**Bacillus subtilis misCA – Membrane protein insertase MisCA**

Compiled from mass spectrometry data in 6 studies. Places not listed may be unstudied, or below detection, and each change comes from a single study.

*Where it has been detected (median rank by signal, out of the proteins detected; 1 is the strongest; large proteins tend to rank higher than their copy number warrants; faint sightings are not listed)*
  cultured cells: rank 510 of 1700 (5 studies, 360 to 800)
  pellicle biofilm: rank 1200 of 2500 (1 study)

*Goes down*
  Bacillus subtilis PY79 cells with clean deletion of rsbRA-rsbS and all other stressosome components | 3% ethanol (60 min) vs untreated, in stressosome deletion strain | 1.8x (n=3)
  Bacillus subtilis PY79 cells with stop codons in rsbRA and rsbS and deletion of other stressosome components | 3% ethanol (60 min) vs untreated, in rsbRA/rsbS stop-codon strain | 2.2x (n=3)
  Bacillus subtilis 168 cells grown in LB | transition phase vs late exponential phase, wild type | 1.7x (n=4)